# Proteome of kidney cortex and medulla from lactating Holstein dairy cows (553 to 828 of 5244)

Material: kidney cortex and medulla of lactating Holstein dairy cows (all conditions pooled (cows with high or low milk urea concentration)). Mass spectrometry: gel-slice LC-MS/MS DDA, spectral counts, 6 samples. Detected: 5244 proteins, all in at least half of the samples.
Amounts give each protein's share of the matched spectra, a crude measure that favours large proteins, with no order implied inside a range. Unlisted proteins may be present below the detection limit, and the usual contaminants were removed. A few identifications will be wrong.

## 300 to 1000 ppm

| gene name | protein |
| --- | --- |
| AARS1 | Alanine--tRNA ligase |
| ABAT | 4-aminobutyrate aminotransferase, mitochondrial |
| ABHD14B | Putative protein-lysine deacylase ABHD14B |
| ACAD11 | Acyl-CoA dehydrogenase family member 11 |
| ACADL | Long-chain specific acyl-CoA dehydrogenase, mitochondrial |
| ACBD5 | Acyl-CoA-binding domain-containing protein 5 |
| ACE2 | Angiotensin-converting enzyme 2 |
| ACOT13 | Acyl-coenzyme A thioesterase 13 |
| ACP6 | Lysophosphatidic acid phosphatase type 6 |
| ACSF3 | Malonate--CoA ligase ACSF3, mitochondrial |
| ACTN1 | Alpha-actinin-1 |
| ACTR2 | Actin-related protein 2 |
| ADD3 | Adducin 3 |
| ADHFE1 | Hydroxyacid-oxoacid transhydrogenase, mitochondrial |
| ADK | Adenosine kinase |
| ADSL | Adenylosuccinate lyase |
| AHCYL2 | Adenosylhomocysteinase 3 |
| AK1 | Adenylate kinase isoenzyme 1 |
| AMT | Aminomethyltransferase, mitochondrial |
| ANXA3 | Annexin A3 |
| AP1M1 | AP-1 complex subunit mu-1 |
| AP2A1 | AP-2 complex subunit alpha |
| AP2A2 | AP-2 complex subunit alpha-2 |
| AP2B1 | AP-1 complex subunit beta-1 |
| AP3B1 | AP-3 complex subunit beta-1 |
| APEH | Acylamino-acid-releasing enzyme |
| AQP1 | Aquaporin-1 |
| ASPDH | Aspartate dehydrogenase domain-containing protein |
| ATP6V1B2 | V-type proton ATPase subunit B, brain isoform |
| C1QBP | Complement component 1 Q subcomponent-binding protein, mitochondrial |
| C4 | Complement C4 |
| CAPN1 | Calpain-1 catalytic subunit |
| CAPNS1 | Calpain small subunit 1 |
| CASK | Peripheral plasma membrane protein CASK |
| CAVIN1 | Caveolae associated protein 1 |
| CCDC93 | Coiled-coil domain-containing protein 93 |
| CHCHD3 | MICOS complex subunit MIC19 |
| CISD1 | CDGSH iron-sulfur domain-containing protein 1 |
| CLYBL | Citramalyl-CoA lyase, mitochondrial |
| CNN3 | Calponin-3 |
| COMT | Catechol O-methyltransferase |
| COPS4 | COP9 signalosome complex subunit 4 |
| COX6C | Cytochrome c oxidase subunit 6C |
| CSN1S1 | Alpha-S1-casein |
| CTSB | Cathepsin B |
| CYB5A | Cytochrome b5 |
| CYC1 | Cytochrome c1, heme protein, mitochondrial |
| DBI | Acyl-CoA-binding protein |
| DCI | Enoyl-CoA delta isomerase 1, mitochondrial |
| DDC | Aromatic-L-amino-acid decarboxylase |
| DDX1 | ATP-dependent RNA helicase DDX1 |
| DDX17 | RNA helicase |
| DERA | Deoxyribose-phosphate aldolase |
| DIAPH1 | Diaphanous related formin 1 |
| DNM2 | Dynamin-2 |
| DNPEP | Aspartyl aminopeptidase |
| DSTN | Destrin |
| EHD2 | EH-domain containing 2 |
| EHD3 | EH domain containing 3 |
| EIF4A2 | Eukaryotic initiation factor 4A-II |
| EIF4G1 | Eukaryotic translation initiation factor 4 gamma 1 |
| EIF5A | Eukaryotic translation initiation factor 5A-1 |
| EPB41 | Protein 4.1 |
| FAM120A | Constitutive coactivator of PPAR-gamma-like protein 1 |
| FGG | Fibrinogen gamma-B chain |
| FMO4 | Flavin-containing monooxygenase |
| FN3KRP | protein-ribulosamine 3-kinase |
| FTCD | Formimidoyltransferase-cyclodeaminase |
| G6PD | Glucose-6-phosphate 1-dehydrogenase |
| GART | Trifunctional purine biosynthetic protein adenosine-3 |
| GBE1 | 1,4-alpha-glucan-branching enzyme |
| GCAT | 2-amino-3-ketobutyrate coenzyme A ligase, mitochondrial |
| GCLC | Glutamate--cysteine ligase |
| GDI1 | Rab GDP dissociation inhibitor alpha |
| GGT1 | Glutathione hydrolase |
| GIPC2 | PDZ domain-containing protein GIPC2 |
| GLO1 | Lactoylglutathione lyase |
| GLOD4 | Glyoxalase domain-containing protein 4 |
| GM2A | Ganglioside GM2 activator |
| GNA13 | G protein subunit alpha 13 |
| GNAS | Guanine nucleotide-binding protein G(s) subunit alpha isoforms short |
| GNPDA1 | Glucosamine-6-phosphate deaminase 1 |
| GOLGA4 | Golgin A4 |
| GPNMB | Transmembrane glycoprotein NMB |
| GPX1 | Glutathione peroxidase 1 |
| GSTK1 | Glutathione S-transferase kappa |
| GSTM1 | Glutathione S-transferase Mu 1 |
| GSTT1 | Glutathione S-transferase theta-1 |
| H1-2 | Histone H1.2 |
| HAO1 | (S)-2-hydroxy-acid oxidase |
| HDHD3 | Haloacid dehalogenase-like hydrolase domain-containing protein 3 |
| HINT1 | Adenosine 5'-monophosphoramidase HINT1 |
| HMGB1 | High mobility group protein B1 |
| HNRNPA1 | Heterogeneous nuclear ribonucleoprotein A1 |
| HNRNPA3 | Heterogeneous nuclear ribonucleoprotein A3 |
| HNRNPC | Heteroous nuclear ribonucleoprotein C |
| HNRNPH1 | Heteroous nuclear ribonucleoprotein H1 |
| HSPA2 | Heat shock-related 70 kDa protein 2 |
| IAH1 | Isoamyl acetate-hydrolyzing esterase 1 homolog |
| IARS1 | Isoleucine--tRNA ligase, cytoplasmic |
| IGF2R | Cation-independent mannose-6-phosphate receptor |
| ILK | Scaffold protein ILK |
| ISOC1 | Isochorismatase domain-containing protein 1 |
| ITGA1 | Integrin alpha-1 |
| KARS1 | Lysine--tRNA ligase |
| KNG1 | Kininogen-1 |
| KYAT1 | Kynurenine aminotransferase 1 |
| LACTB2 | Endoribonuclease LACTB2 |
| LARS1 | Leucine--tRNA ligase, cytoplasmic |
| LOC515570 | Uncharacterized protein |
| LOC527068 | NADP-dependent oxidoreductase domain-containing protein |
| MAPK1 | Mitogen-activated protein kinase 1 |
| MAPT | Microtubule-associated protein tau |
| MAT2A | S-adenosylmethionine synthase |
| ME2 | Malic enzyme |
| MFN2 | Mitofusin 2 |
| MPC2 | Mitochondrial pyruvate carrier |
| MPST | Sulfurtransferase |
| MT-CO2 | Cytochrome c oxidase subunit 2 |
| MTCH2 | Mitochondrial carrier homolog 2 |
| MYL6 | Myosin light polypeptide 6 |
| MYLK | Myosin light chain kinase, smooth muscle |
| NANS | N-acetylneuraminate-9-phosphate synthase |
| NAPA | Alpha-soluble NSF attachment protein |
| NAXE | NAD(P)H-hydrate epimerase |
| NDUFA10 | NADH dehydrogenase [ubiquinone] 1 alpha subcomplex subunit 10, mitochondrial |
| NDUFA13 | NADH dehydrogenase [ubiquinone] 1 alpha subcomplex subunit 13 |
| NDUFA9 | NADH dehydrogenase [ubiquinone] 1 alpha subcomplex subunit 9, mitochondrial |
| NDUFS3 | NADH dehydrogenase [ubiquinone] iron-sulfur protein 3, mitochondrial |
| NIBAN2 | Protein Niban 2 |
| NIT2 | Omega-amidase NIT2 |
| NME2 | Nucleoside diphosphate kinase B |
| NPM1 | Nucleophosmin |
| NSFL1C | NSFL1 cofactor p47 |
| PA2G4 | Proliferation-associated protein 2G4 |
| PACSIN2 | Protein kinase C and casein kinase substrate in neurons 2 |
| PACSIN3 | Protein kinase C and casein kinase substrate in neurons 3 |
| PCYOX1 | Prenylcysteine oxidase 1 |
| PDIA6 | Protein disulfide-isomerase A6 |
| PHYH | Phytanoyl-CoA dioxygenase, peroxisomal |
| PLIN3 | Perilipin |
| PLVAP | Plasmalemma vesicle associated protein |
| PRDX3 | Thioredoxin-dependent peroxide reductase, mitochondrial |
| PRKACA | cAMP-dependent protein kinase catalytic subunit alpha |
| PRPF8 | Pre-mRNA-processing-splicing factor 8 |
| PSMA7 | Proteasome subunit alpha type-7 |
| PSMB5 | Proteasome subunit beta type-5 |
| PSMC1 | 26S proteasome regulatory subunit 4 |
| PSMC3 | 26S proteasome regulatory subunit 6A |
| PSMC5 | 26S proteasome regulatory subunit 8 |
| PSMD11 | 26S proteasome non-ATPase regulatory subunit 11 |
| PSMD13 | 26S proteasome non-ATPase regulatory subunit 13 |
| PSMD3 | 26S proteasome non-ATPase regulatory subunit 3 |
| PSME2 | Proteasome activator complex subunit 2 |
| PTGR2 | Prostaglandin reductase 2 |
| PTPRD | Receptor-type tyrosine-protein phosphatase delta |
| Q28133 | Allergen Bos d 2 |
| QARS1 | Glutamine--tRNA ligase |
| QPRT | Nicotinate-nucleotide pyrophosphorylase [carboxylating] |
| RAB14 | Ras-related protein Rab-14 |
| RAB5C | Ras-related protein Rab-5C |
| RARS1 | Arginine--tRNA ligase, cytoplasmic |
| RBP4 | Retinol-binding protein 4 |
| ROCK2 | Rho-associated protein kinase 2 |
| RPL3 | Large ribosomal subunit protein uL3 |
| RPL4 | Large ribosomal subunit protein uL4 |
| RPLP0 | Large ribosomal subunit protein uL10 |
| RPS18 | Small ribosomal subunit protein uS13 |
| RPS3A | Small ribosomal subunit protein eS1 |
| RPS6KA3 | Ribosomal protein S6 kinase |
| RPS9 | Small ribosomal subunit protein uS4 |
| RPSA | Small ribosomal subunit protein uS2 |
| RRAS2 | RAS related 2 |
| RTCB | RNA-splicing ligase RtcB homolog |
| RTN4 | Reticulon |
| SACM1L | Phosphatidylinositol-3-phosphatase SAC1 |
| SCRN2 | Secernin-2 |
| SEC23A | Protein transport protein Sec23A |
| SEPTIN7 | Septin-7 |
| SLC22A1 | Solute carrier family 22 member 1 |
| SLC25A1 | Tricarboxylate transport protein, mitochondrial |
| SLC25A13 | Solute carrier family 25 member 13 |
| SLC25A15 | Mitochondrial ornithine transporter 1 |
| SLC26A1 | Solute carrier family 26 member 1 |
| SMS | Spermine synthase |
| SNAP23 | Synaptosomal-associated protein |
| SND1 | Staphylococcal nuclease domain-containing protein 1 |
| SNX1 | Sorting nexin-1 |
| SPTBN2 | Spectrin beta chain |
| SULT1B1 | Sulfotransferase 1B1 |
| TALDO1 | Transaldolase |
| TIMM44 | Mitochondrial import inner membrane translocase subunit TIM44 |
| TJP2 | Tight junction protein 2 |
| TPM4 | Tropomyosin alpha-4 chain |
| TTLL12 | Tubulin tyrosine ligase like 12 |
| TUBA4A | Tubulin alpha-4A chain |
| TXNRD1 | Thioredoxin reductase 1, cytoplasmic |
| UBR4 | Ubiquitin protein ligase E3 component n-recognin 4 |
| UCHL3 | Ubiquitin carboxyl-terminal hydrolase isozyme L3 |
| UGDH | UDP-glucose 6-dehydrogenase |
| UGP2 | UTP--glucose-1-phosphate uridylyltransferase |
| UPF1 | Regulator of nonsense transcripts 1 |
| UPP2 | Uridine phosphorylase |
| USH1C | Harmonin |
| USP5 | Ubiquitin carboxyl-terminal hydrolase |
| VAPA | Vesicle-associated membrane protein-associated protein A |
| VAPB | Vesicle-associated membrane protein-associated protein B |
| VPS13C | Vacuolar protein sorting 13 homolog C |
| VPS35L | VPS35 endosomal protein-sorting factor-like |
| VWA5A | von Willebrand factor A domain-containing protein 5A |
| VWA8 | von Willebrand factor A domain-containing protein 8 |
| WASHC5 | WASH complex subunit 5 |
| XDH | Xanthine dehydrogenase/oxidase |
| XPO1 | Exportin-1 |
| XPO7 | Exportin 7 |
| YWHAB | 14-3-3 protein beta/alpha |
| YWHAZ | 14-3-3 protein zeta/delta |

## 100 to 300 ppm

| gene | protein name |
| --- | --- |
| ACAD9 | Complex I assembly factor ACAD9, mitochondrial |
| ACTR1A | Beta-centractin |
| AP1G1 | AP-1 complex subunit gamma |
| ATP5ME | ATP synthase F(0) complex subunit e, mitochondrial |
| CAPN2 | Calpain-2 catalytic subunit |
| CBR4 | 3-oxoacyl-[acyl-carrier-protein] reductase |
| CCDC22 | Coiled-coil domain-containing protein 22 |
| CDHR2 | Cadherin related family member 2 |
| CLPP | ATP-dependent Clp protease proteolytic subunit, mitochondrial |
| CSE1L | Exportin-2 |
| CTNND1 | Catenin delta 1 |
| EIF3E | Eukaryotic translation initiation factor 3 subunit E |
| FECH | Ferrochelatase, mitochondrial |
| GFM1 | Elongation factor G, mitochondrial |
| GNAI3 | Guanine nucleotide binding protein (G protein), alpha inhibiting activity polypeptide 3 |
| GNB2 | Guanine nucleotide-binding protein G(I)/G(S)/G(T) subunit beta-2 |
| GOLGB1 | Golgin B1 |
| GPX3 | Glutathione peroxidase 3 |
| HAGH | Hydroxyacylglutathione hydrolase, mitochondrial |
| HNRNPR | Heteroous nuclear ribonucleoprotein R |
| KHK | Ketohexokinase (Fructokinase) |
| L2HGDH | L-2-hydroxyglutarate dehydrogenase, mitochondrial |
| LACTB | Serine beta-lactamase-like protein LACTB, mitochondrial |
| LCP1 | Lymphocyte cytosolic protein 1 |
| LOC783020 | Sulfotransferase |
| LRP1 | Prolow-density lipoprotein receptor-related protein 1 |
| MARS1 | Methionine--tRNA ligase, cytoplasmic |
| MPP1 | 55 kDa erythrocyte membrane protein |
| MT-ND5 | NADH-ubiquinone oxidoreductase chain 5 |
| MTAP | S-methyl-5'-thioadenosine phosphorylase |
| MYO7B | Unconventional myosin-VIIb |
| NDUFA4 | Cytochrome c oxidase subunit NDUFA4 |
| NIPSNAP2 | Glioblastoma amplified sequence |
| NMRAL1 | NmrA-like family domain-containing protein 1 |
| NQO1 | NAD(P)H dehydrogenase [quinone] 1 |
| OCIAD2 | OCIA domain-containing protein 2 |
| PDXK | Pyridoxal kinase |
| PSMA1 | Proteasome subunit alpha type-1 |
| PSMA6 | Proteasome subunit alpha type-6 |
| PSMC6 | 26S proteasome regulatory subunit 10B |
| PSMD5 | 26S proteasome non-ATPase regulatory subunit 5 |
| PTGES2 | Prostaglandin E synthase 2 |
| Q2HJH3 | Ester hydrolase C11orf54 homolog |
| RACK1 | Small ribosomal subunit protein RACK1 |
| RAN | GTP-binding nuclear protein Ran |
| RPL13 | Large ribosomal subunit protein eL13 |
| RPL5 | Large ribosomal subunit protein uL18 |
| RPL7A | Large ribosomal subunit protein eL8 |
| RPS2 | Small ribosomal subunit protein uS5 |
| SARS1 | Serine--tRNA ligase, cytoplasmic |
| SLC3A1 | Amino acid transporter heavy chain SLC3A1 |
| SLC5A12 | Sodium-coupled monocarboxylate transporter 2 |
| SNRNP200 | U5 small nuclear ribonucleoprotein 200 kDa helicase |
| SNX17 | Sorting nexin-17 |
| SNX3 | Sorting nexin-3 |
| STX7 | Syntaxin-7 |
| TMED10 | Transmembrane emp24 domain-containing protein 10 |
| TXNRD2 | Thioredoxin reductase 2, mitochondrial |
| WASHC4 | WASH complex subunit 4 |